# Arabidopsis thaliana RAE1 (Protein RAE1)

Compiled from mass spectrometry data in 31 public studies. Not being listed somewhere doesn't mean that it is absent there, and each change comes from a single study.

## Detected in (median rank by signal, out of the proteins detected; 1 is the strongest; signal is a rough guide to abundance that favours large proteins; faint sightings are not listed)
mature pollen; #620 of 3700 (1 study)
cell suspension culture; #1600 of 4800 (1 study)
embryo; #1100 of 1900 (1 study)
cultured cells; #2000 of 4700 (2 studies, 1100 to 2900)
leaf; #1800 of 3600 (2 studies, 1500 to 2100)
seedling; #2100 of 5000 (8 studies, middle half 1900 to 2300)
seed; #2800 of 7800 (1 study)
rosette; #2200 of 4600 (2 studies, 2000 to 2300)
dry seed; #1700 of 2800 (1 study)
root; #2900 of 7600 (3 studies, 2000 to 4700)
shoot; #2900 of 5000 (2 studies, 2100 to 3700)
whole plant; #3100 of 5300 (4 studies, 2400 to 4400)

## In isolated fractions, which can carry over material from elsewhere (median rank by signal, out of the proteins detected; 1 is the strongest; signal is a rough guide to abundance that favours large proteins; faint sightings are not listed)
leaf nuclei, nuclear extract; #260 of 1600 (1 study)
root, plasma membrane; #1000 of 4800 (1 study)
cultured cells, clathrin-coated vesicles; #920 of 3400 (1 study)

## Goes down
carbon starvation vs control with carbon, in Arabidopsis thaliana Col-0 plants: 1.8x (n=4)
nitrogen starvation vs control with nitrogen, in atg5 knockout, in Arabidopsis thaliana plants: 1.7x (n=4)
nitrogen starvation vs control with nitrogen, in atg7 knockout, in Arabidopsis thaliana plants: 1.7x (n=4)
nitrogen starvation vs control with nitrogen, in atg8 nine-gene mutant, in Arabidopsis thaliana plants: 1.6x (n=4)

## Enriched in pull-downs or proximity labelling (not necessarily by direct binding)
GBPL3-TurboID-3HA pull-down vs wild-type control pull-down, in streptavidin pull-downs from biotin-treated 7-day-old Arabidopsis thaliana seedlings: quantified only in GBPL3 bait (n=2)